Title: Caenorhabditis elegans Uncharacterized protein F44E2.8 (F44E2.8)

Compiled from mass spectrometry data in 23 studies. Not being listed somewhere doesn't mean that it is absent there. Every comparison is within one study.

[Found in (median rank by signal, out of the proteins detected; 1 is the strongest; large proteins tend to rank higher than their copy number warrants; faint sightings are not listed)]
  whole animal; no. 800 of 5000 (3 studies, 790 to 2000)
  gonad; no. 640 of 2500 (1 study)
  gravid adult; no. 920 of 3400 (1 study)
  whole organism; no. 1300 of 4100 (6 studies, 1000 to 2100)
  whole body; no. 1500 of 5200 (6 studies, 880 to 2700)
  L4 larva; no. 1700 of 6000 (1 study)
  adult worm; no. 1100 of 2100 (1 study)
  young adult; no. 2700 of 5400 (1 study)
  dauer larva; no. 2000 of 3100 (1 study)
  larva; no. 2200 of 3300 (1 study)

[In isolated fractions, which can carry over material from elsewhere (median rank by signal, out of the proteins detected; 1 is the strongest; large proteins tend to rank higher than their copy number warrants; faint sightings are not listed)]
  L4 larva, mitochondria; no. 940 of 5900 (1 study)

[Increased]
  adult day 10 vs adult day 1 [single whole adult Caenorhabditis elegans worms]: 1.9× (n=10)
  adult day 10 vs adult day 5 [single whole adult Caenorhabditis elegans worms]: 2× (n=10)
  tif-1A RNAi vs control RNAi at adult day 12 [whole adult Caenorhabditis elegans worms fed E. coli HT115]: 1.8× (n=5)
  cisplatin (300 ug/ml, 6 h) vs untreated [1-day-old adult Caenorhabditis elegans wild-type worms]: 1.3× (n=4)

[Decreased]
  day 6 vs day 0, wild type [insoluble protein aggregates from Caenorhabditis elegans]: 1.7× (n=3)
  added Hsp17 vs no added chaperone [soluble fraction of lysate from non-synchronized hsp-17 deletion Caenorhabditis elegans heated at 37 °C]: 1.5× (n=4)
  added Sip1 vs no added chaperone [insoluble fraction of lysate from non-synchronized hsp-17 deletion Caenorhabditis elegans heated at 37 °C]: 2× (n=4)
  adult day 12 vs adult day 2, both control RNAi [whole adult Caenorhabditis elegans worms fed E. coli HT115]: 1.9× (n=5)

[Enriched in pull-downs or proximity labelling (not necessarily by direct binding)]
  DAF-16::TurboID pull-down vs control line pull-down, wild-type background [streptavidin pull-downs of biotinylated proteins from whole Caenorhabditis elegans animals]: quantified only in DAF-16 wild type (n=3)
  DAF-16::TurboID pull-down in daf-2(e1370) vs control line pull-down [streptavidin pull-downs of biotinylated proteins from whole Caenorhabditis elegans animals]: quantified only in DAF-16 daf-2 (n=3)
  mitoUFD pull-down vs mitoGFP control pull-down [GFP-Trap pull-downs from mitochondrial fractions of Caenorhabditis elegans day 1 adults]: quantified only in mitoUFD bait (n=4)
  UV-crosslinked vs non-crosslinked oligo(dT) capture, wild type [oligo(dT) pull-downs from young adult wild-type Caenorhabditis elegans worms]: 9.6× (n=2)
  UV-crosslinked vs non-crosslinked oligo(dT) capture, vhl-1(ok161) mutant [oligo(dT) pull-downs from young adult vhl-1(ok161) mutant Caenorhabditis elegans worms]: 7.2× (n=2)

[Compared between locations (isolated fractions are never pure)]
  gonad vs intestine, single-worm tissue [Caenorhabditis elegans]: 19× higher (n=6)
  gonad vs intestine, tissue pooled from five worms [Caenorhabditis elegans]: 8.1× higher (n=4)